## TRAPPC8 Trafficking protein particle complex subunit 8 in Homo sapiens [Q9Y2L5] (entries 1 to 252 of 505)

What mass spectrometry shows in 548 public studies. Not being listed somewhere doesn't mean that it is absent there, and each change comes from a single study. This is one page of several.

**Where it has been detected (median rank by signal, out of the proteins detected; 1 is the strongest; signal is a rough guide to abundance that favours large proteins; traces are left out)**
* cardiac organoids — #300 of 6600 (1 study)
* LM2 cells — #920 of 7400 (1 study)
* MRC-5 cells (Homo sapiens with Simian adenovirus Y25 with Severe acute respiratory syndrome coronavirus 2) — #920 of 5900 (1 study)
* MRC-5 cells — #920 of 5900 (1 study)
* THP-1 macrophages (Homo sapiens with Vaccinia virus) — #1000 of 7200 (1 study)
* HMy2.C1R cells — #1300 of 7700 (1 study)
* kidney tubular epithelial cells — #1400 of 9200 (1 study)
* femoral artery — #900 of 3600 (1 study)
* fibroblasts (Homo sapiens with Human betaherpesvirus 5) — #1300 of 6900 (1 study)
* KBM-7 cells — #1300 of 7500 (1 study)
* right atrial appendage — #1000 of 3900 (1 study)
* D283 Med cells — #1600 of 9600 (1 study)
* cervical squamous cell carcinoma cells — #1300 of 6300 (1 study)
* skeletal muscle fibers — #880 of 2800 (2 studies, 350 to 1400)
* synovial membrane — #1400 of 7000 (1 study)
* HFFF2 cells (Homo sapiens with Human betaherpesvirus 5) — #1400 of 6800 (1 study)
* urothelial cells — #1500 of 7500 (1 study)
* prefrontal cortex — #1600 of 8500 (1 study)
* K029A cells — #1400 of 6600 (1 study)
* urothelial cells (Homo sapiens with BK polyomavirus) — #1500 of 7500 (1 study)
* renal proximal tubular epithelial cells — #1500 of 7500 (1 study)
* renal proximal tubular epithelial cells (Homo sapiens with BK polyomavirus) — #1500 of 7500 (1 study)
* lymphoma cell lines — #1700 of 9100 (1 study)
* NCI-H660 cells — #1700 of 9500 (1 study)
* TIG-3 cells — #1500 of 6700 (1 study)
* fibroblasts — #1600 of 7000 (2 studies, 1200 to 2000)
* iPSC-derived microglia — #1600 of 6700 (2 studies, 1500 to 1600)
* LS180 cells — #2000 of 11000 (1 study)
* HFFF-TERT fibroblasts (Homo sapiens with Human betaherpesvirus 5) — #1600 of 7000 (2 studies, 1500 to 1700)
* TEX cells — #1600 of 6800 (1 study)
* mesangial cells — #1600 of 6800 (1 study)
* Mast97 cells — #1800 of 8700 (1 study)
* HCCLM3 cells — #1500 of 5800 (1 study)
* MAST109 cells — #1900 of 8700 (1 study)
* MEL202 R625G-DEG cells — #1800 of 7900 (1 study)
* blood platelets — #1200 of 3700 (2 studies, 680 to 1800)
* ovarian clear cell carcinoma cells — #1600 of 6100 (1 study)
* HFFF2 cells — #1700 of 6700 (1 study)
* pleura — #1600 of 5500 (1 study)
* NCI-H929 cells — #1900 of 8500 (1 study)
* KCNR cells — #2000 of 8700 (1 study)
* NALM-6 cells — #1900 of 8100 (1 study)
* mammary xenograft tumor (Homo sapiens with Mus musculus) — #1900 of 8100 (1 study)
* foreskin fibroblasts — #1800 of 7200 (1 study)
* KM12L4a cells — #1700 of 5600 (1 study)
* bone marrow mesenchymal stem cells — #1900 of 7100 (1 study)
* iPSC-derived neuronal cells — #1900 of 7600 (1 study)
* bone marrow plasma cells — #1700 of 5900 (1 study)
* 1321N1 cells — #2300 of 11000 (1 study)
* hTERT RPE-1 cells — #2000 of 7800 (2 studies)
* JJN-3 cells — #2100 of 8400 (1 study)
* fibroblasts (Homo sapiens with Murine respirovirus) — #2000 of 7300 (1 study)
* 293T cells — #2000 of 7600 (1 study)
* 293T cells (Homo sapiens with Severe acute respiratory syndrome coronavirus 2) — #2000 of 7600 (1 study)
* osteoblasts — #2000 of 7100 (1 study)
* Panc-1 cells — #2000 of 6800 (4 studies, 1200 to 3000)
* Merkel cell carcinoma xenograft tumor (Homo sapiens with Mus musculus) — #2500 of 11000 (1 study)
* valve interstitial cells — #2100 of 7600 (1 study)
* giant cell tumor of bone cells — #2100 of 7000 (1 study)
* 1BR3-hTERT cells — #2100 of 7400 (1 study)
* RC-K8 cells — #2200 of 7800 (1 study)
* osteosarcoma cells — #2100 of 7100 (1 study)
* lung microvascular endothelial cells — #1700 of 4600 (1 study)
* cancer cell lines — #2100 of 6900 (2 studies, 1800 to 2400)
* T cells — #1800 of 5100 (3 studies, 1200 to 3500)
* iPSC-derived neural cells — #2300 of 8300 (1 study)
* iPSC-derived astrocytes — #2200 of 6900 (2 studies, 2000 to 2400)
* embryonic stem cells — #2400 of 8100 (4 studies, 1500 to 3700)
* trophoblast stem cells — #1700 of 4400 (1 study)
* THP-1 macrophages — #1900 of 5200 (6 studies, 1100 to 2600)
* iPSC-derived macrophages — #2300 of 7200 (2 studies, 2000 to 2500)
* UPMM2 cells — #1500 of 3000 (1 study)
* CD34+ hematopoietic stem/progenitor cells — #2200 of 7000 (1 study)
* JeKo-1 cells — #2000 of 5500 (1 study)
* iPSC-derived retinal pigment epithelium — #2300 of 7600 (1 study)
* skull — #1900 of 5100 (1 study)
* MM6 cells — #2100 of 5900 (1 study)
* pluripotent stem cells — #2000 of 5600 (1 study)
* nasal mucosa — #1700 of 4000 (1 study)
* naive pluripotent stem cells — #1800 of 4300 (1 study)
* VCaP cells — #2300 of 7100 (1 study)
* cancer-associated fibroblasts — #2200 of 6700 (2 studies, 1200 to 3300)
* Mono-Mac-6 cells — #2100 of 6000 (1 study)
* OCI-Ly1 cells — #2400 of 7900 (1 study)
* RPE1 cells — #2000 of 5100 (2 studies, 1800 to 2100)
* AsPC-1 cells — #2200 of 6700 (1 study)
* iPSC-derived astrocytes (Homo sapiens with JC polyomavirus) — #2400 of 7600 (1 study)
* SKM-1 cells — #2100 of 6000 (1 study)
* placental villi — #1600 of 3200 (1 study)
* placental villi (Homo sapiens with Zika virus) — #1600 of 3200 (1 study)
* UPMD2 cells — #1600 of 3200 (1 study)
* A-498 cells — #2400 of 7400 (1 study)
* embryoid bodies — #2400 of 7200 (1 study)
* SNU-C5 cells (Homo sapiens with Escherichia coli) — #2700 of 9100 (1 study)
* white matter — #2300 of 6900 (1 study)
* ME-1 cells — #2100 of 5800 (1 study)
* vertebra — #2100 of 5700 (1 study)
* BT-549 cells — #2400 of 7200 (2 studies, 2100 to 2700)
* HPAC cells — #2200 of 6100 (1 study)
* pancreatic tumor — #2600 of 8200 (2 studies, 2500 to 2600)
* SK-MEL-28 cells — #3000 of 11000 (1 study)
* limbal epithelial stem cells — #1800 of 4100 (1 study)
* U1 cells (Homo sapiens with Human immunodeficiency virus 1) — #2300 of 6400 (1 study)
* mesenchymal stem cells — #2400 of 6900 (2 studies, 2100 to 2700)
* SEM cells — #2600 of 8100 (1 study)
* iPSC-derived midbrain progenitor cells — #2400 of 6700 (1 study)
* pelvis bone marrow — #2100 of 5500 (1 study)
* bronchoalveolar lavage fluid — #2000 of 4600 (1 study)
* pelvis — #2100 of 5400 (1 study)
* rectal cancer — #1800 of 4000 (1 study)
* fibroblasts (Homo sapiens with human cytomegalovirus) — #2400 of 6600 (1 study)
* organotypic epidermis — #2400 of 6700 (1 study)
* sperm — #2400 of 6800 (2 studies, 1800 to 3000)
* CHP-212 cells — #1300 of 1900 (1 study)
* Ewing sarcoma cells — #2500 of 7300 (1 study)
* THP-1 cells (Homo sapiens with Semliki Forest virus) — #2100 of 4900 (1 study)
* triple-negative breast cancer cells — #1400 of 2300 (1 study)
* iPSC-derived cardioids — #2000 of 4600 (1 study)
* retinal pigment epithelium — #2500 of 7100 (1 study)
* PC-3 cells — #2600 of 7500 (3 studies, 1600 to 5200)
* THP-1 cells — #2300 of 5900 (11 studies, middle half 2200 to 2900)
* SNU-C5 cells — #2700 of 8000 (1 study)
* OCI-AML5 cells — #2300 of 5900 (1 study)
* macrophages — #1900 of 3900 (1 study)
* mature monocyte-derived dendritic cells — #1800 of 3800 (1 study)
* peripheral blood mononuclear cells — #2400 of 6100 (4 studies, 1400 to 3900)
* platelets — #1800 of 3500 (3 studies, 1600 to 2400)
* ML-2 cells — #2300 of 5800 (1 study)
* cultured breast cell line — #2500 of 6900 (1 study)
* glioma stem cells — #2800 of 8500 (2 studies, 2000 to 3600)
* HL-60 cells — #2300 of 5700 (3 studies, 1800 to 2700)
* vertebra bone marrow — #2300 of 5400 (1 study)
* BT-474 cells — #2400 of 6100 (3 studies, 2000 to 4200)
* T-ALL cells — #2700 of 7500 (1 study)
* tonsil — #2200 of 5000 (1 study)
* SaOS-2 cells — #2600 of 7000 (1 study)
* induced neurons — #2800 of 7600 (3 studies, 1900 to 3600)
* stem cell-derived cerebral organoids — #2400 of 5600 (1 study)
* heart left ventricle — #2600 of 6800 (2 studies, 2200 to 3100)
* MIA PaCa-2 cells — #2600 of 6500 (4 studies, 2300 to 4900)
* blood — #1900 of 3400 (1 study)
* MDA-MB-231 cells — #2600 of 6500 (12 studies, middle half 2300 to 2800)
* MFM223 and MDA-MB-231 cells — #2700 of 6900 (1 study)
* OCI-AML3 cells — #2300 of 5200 (2 studies, 2300 to 2400)
* EOL-1 cells — #2500 of 5900 (1 study)
* SIG-M5 cells — #2500 of 5800 (1 study)
* RS4;11 cells — #2500 of 5800 (1 study)
* TT cells — #2900 of 8100 (1 study)
* lentoid bodies — #3100 of 8700 (1 study)
* pericytes — #2600 of 6500 (1 study)
* A549-ACE2 cells (Homo sapiens with Severe acute respiratory syndrome coronavirus 2) — #2600 of 6300 (1 study)
* cerebral organoids — #2900 of 7700 (2 studies, 2500 to 3200)
* HCT116 cells — #2900 of 7800 (7 studies, 2700 to 5700)
* U937 cells — #2400 of 5400 (6 studies, 1400 to 2800)
* HEL92.1.7 cells — #2500 of 5800 (1 study)
* A549 cells (Homo sapiens with Simian adenovirus Y25 with Severe acute respiratory syndrome coronavirus 2) — #2600 of 6400 (1 study)
* MCF7 and T47D cells — #2800 of 7400 (1 study)
* pancreatic islets — #2800 of 6900 (1 study)
* AML cells — #2600 of 6000 (3 studies, 940 to 3800)
* A549-ACE2 cells — #2700 of 6300 (1 study)
* blood neutrophils — #2100 of 4000 (7 studies, 1400 to 2700)
* kidney tubulointerstitium — #2800 of 6800 (1 study)
* differentiated neural progenitor cells — #2600 of 5900 (1 study)
* SNU-423 cells — #2700 of 6600 (1 study)
* MM.1S cells — #2700 of 6400 (6 studies, 990 to 3700)
* placenta barrier model — #2800 of 7000 (1 study)
* pancreatic neuroendocrine neoplasm — #2800 of 7000 (1 study)
* pluripotent stem cell-derived neurons — #2200 of 4100 (1 study)
* GP2d cells — #2700 of 6200 (1 study)
* U-87 MG cells — #2900 of 7400 (1 study)
* neutrophils — #1900 of 3200 (3 studies, 780 to 2500)
* liver spheroids — #2600 of 5900 (1 study)
* colon organoids — #2500 of 5400 (2 studies, 1800 to 3200)
* K562 cells — #2900 of 7000 (16 studies, middle half 2200 to 3900)
* bronchial epithelial cells (Homo sapiens with Severe acute respiratory syndrome-related coronavirus) — #2500 of 5400 (1 study)
* UPMM3 cells — #1900 of 3200 (1 study)
* mature monocyte-derived dendritic cells (Homo sapiens with human herpesvirus 1) — #2100 of 3800 (1 study)
* MDA-MB-231-LM2 cells — #2600 of 5600 (1 study)
* COR-L24 cells — #3200 of 8500 (1 study)
* ARPE-19 cells — #3100 of 8300 (1 study)
* PLB-985 cells — #2600 of 5900 (1 study)
* skin mast cells — #1900 of 2900 (1 study)
* iPSC-derived neurons — #2900 of 6900 (5 studies, 360 to 3700)
* midbrain organoids — #2700 of 6300 (1 study)
* pericytes (Homo sapiens with Severe acute respiratory syndrome coronavirus 2) — #2800 of 6500 (1 study)
* iPSC-derived cardiac cells — #2900 of 6800 (1 study)
* Calu-3 cells (Homo sapiens with Severe acute respiratory syndrome coronavirus 2) — #3000 of 7500 (2 studies, 2800 to 3300)
* HFFF-TERT fibroblasts — #2900 of 6900 (2 studies)
* Huh7 cells (Homo sapiens with Severe acute respiratory syndrome coronavirus 2) — #3000 of 7600 (1 study)
* pericytes (Homo sapiens with Human immunodeficiency virus 1 with Severe acute respiratory syndrome coronavirus 2) — #2800 of 6500 (1 study)
* NIH:OVCAR-3 cells — #2500 of 4900 (1 study)
* SET-2 cells — #2700 of 5900 (1 study)
* CD4+CCR6+ T cells — #2500 of 5000 (1 study)
* kidney — #2600 of 5400 (2 studies, 2400 to 2800)
* SUM159PT cells — #2600 of 5600 (3 studies, 2100 to 3600)
* HFFF-TERT fibroblasts (Homo sapiens with Vaccinia virus) — #2900 of 6900 (2 studies, 2900 to 3000)
* bronchial epithelial cells (Homo sapiens with Severe acute respiratory syndrome coronavirus 2) — #2600 of 5400 (1 study)
* skin — #2100 of 3400 (1 study)
* A549-hACE2 cells (Homo sapiens with Severe acute respiratory syndrome coronavirus 2) — #2900 of 6700 (1 study)
* UT-7 cells — #2700 of 5900 (1 study)
* adipose tissue mast cells — #1900 of 3000 (1 study)
* MDA-MB-468 cells — #2900 of 6700 (3 studies, 2800 to 3500)
* LS1034 cells — #3200 of 7900 (1 study)
* Ramos cells — #2900 of 6700 (2 studies, 2400 to 3400)
* A549-hACE2 cells — #2900 of 6700 (1 study)
* DAOY cells — #3000 of 7000 (1 study)
* HT-1080 cells — #3300 of 8500 (2 studies, 2600 to 3900)
* HEK293T cells — #3000 of 7000 (22 studies, middle half 2200 to 3800)
* BT-20 cells — #3200 of 8100 (1 study)
* A549 cells (Homo sapiens with Influenza A virus) — #3400 of 8800 (2 studies, 1900 to 4800)
* Hep3B2.1-7 cells — #2900 of 6600 (1 study)
* PL-21 cells — #2700 of 5700 (1 study)
* iPSC-derived myoblasts — #2700 of 5700 (1 study)
* MUTZ-3 cells — #2300 of 4200 (1 study)
* H460 cells — #2900 of 6500 (1 study)
* induced pluripotent stem cells — #3200 of 7800 (13 studies, middle half 2200 to 3900)
* OVSAHO cells — #2600 of 5000 (1 study)
* bronchial epithelial cells — #2500 of 4600 (2 studies, 2300 to 2700)
* intestinal organoid monolayers (Homo sapiens with microbial community) — #2900 of 6300 (1 study)
* 2-cell embryo — #2900 of 6100 (1 study)
* NB1 cells — #3400 of 8300 (2 studies, 1600 to 5100)
* hippocampus — #2500 of 4700 (2 studies, 2200 to 2800)
* hepatic progenitor cells — #2200 of 3400 (1 study)
* OCI-AML2 cells — #2700 of 5200 (2 studies, 2400 to 3000)
* monocyte-derived mature dendritic cells — #2300 of 3900 (1 study)
* T47D cells — #2900 of 5900 (3 studies, 2600 to 3200)
* liver sinusoidal endothelial cells — #3100 of 6800 (1 study)
* Panc 10.05 cells — #2800 of 5500 (1 study)
* esophagus — #2900 of 6000 (1 study)
* HEK293 cells — #3200 of 7100 (22 studies, middle half 2200 to 4100)
* cortical organoids — #2800 of 5500 (2 studies, 2200 to 3400)
* right atrium — #2700 of 5200 (2 studies, 2500 to 2900)
* colon goblet cells — #3100 of 6800 (1 study)
* MOLM-13 cells — #3300 of 7600 (2 studies, 2400 to 4200)
* EBC-1 cells — #3200 of 7100 (1 study)
* umbilical vein endothelial cells — #2900 of 5900 (2 studies, 2300 to 3500)
* substantia nigra — #2700 of 5200 (1 study)
* cerebral cortex — #3000 of 6200 (2 studies, 2800 to 3100)
* peripheral blood leukocytes — #2400 of 4100 (1 study)
* KG-1 cells — #2900 of 6000 (1 study)
* HaCaT cells — #3500 of 8400 (3 studies, 2900 to 5600)
* NB4 cells — #2900 of 6000 (1 study)
* IGROV1 cells — #2700 of 5200 (1 study)
* left atrium — #2800 of 5300 (1 study)
* low-density neutrophils — #2200 of 3200 (1 study)
* iPSC-derived midbrain dopaminergic neurons — #3100 of 6800 (2 studies, 1800 to 4500)
* low-grade serous ovarian carcinoma cell lines — #2800 of 5500 (1 study)
* OVCAR-8 cells — #3100 of 6600 (1 study)
* MOLT-4 cells — #2900 of 5600 (2 studies, 2200 to 3500)
* breast tumor — #2700 of 4900 (3 studies, 2000 to 2800)
* KG-1a cells — #3000 of 6000 (1 study)
* monocyte-derived macrophages — #2900 of 5700 (5 studies, 1600 to 3700)